**N,N'-Diacetylcadaverine**

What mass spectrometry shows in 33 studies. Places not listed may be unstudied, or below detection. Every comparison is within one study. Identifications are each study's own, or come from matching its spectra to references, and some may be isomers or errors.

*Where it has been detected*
- stool (Homo sapiens) — 6 studies
- feces (Homo sapiens) — 6 studies
- feces (Rattus norvegicus) — 2 studies
- cultured cells (Alternaria tenuissima) — 1 study
- cultured cells (Ampelomyces sp.) — 1 study
- cultured cells (Amycolatopsis) — 1 study
- cultured cells (Amycolatopsis japonicum) — 1 study
- feces (Ceratotherium simum simum) — 1 study
- cultured cells (Epicoccum nigrum) — 1 study
- cultured cells (Escherichia coli) — 1 study
- infant stool (Homo sapiens) — 1 study
- sputum (Homo sapiens) — 1 study
- feces (Mus musculus) — 1 study
- cecum (Rattus norvegicus) — 1 study
- cultured cells (Streptomyces nojiriensis) — 1 study
- cultured cells (Streptomyces sp.) — 1 study
- soil (microbial community) — 1 study
- feces (microbial community with Mus musculus) — 1 study
- feces (microbial community with Mandrillus sphinx) — 1 study
- feces (microbial community with Nasua nasua) — 1 study
- feces (microbial community with Varecia variegata) — 1 study
- river water (microbial community) — 1 study

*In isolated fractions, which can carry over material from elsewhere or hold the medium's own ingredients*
- culture medium (Caenorhabditis elegans) — 1 study
- cultured cells, culture medium (Tolypothrix tenuis) — 1 study
- river water, PPL-extractable dissolved organic matter (microbial community) — 1 study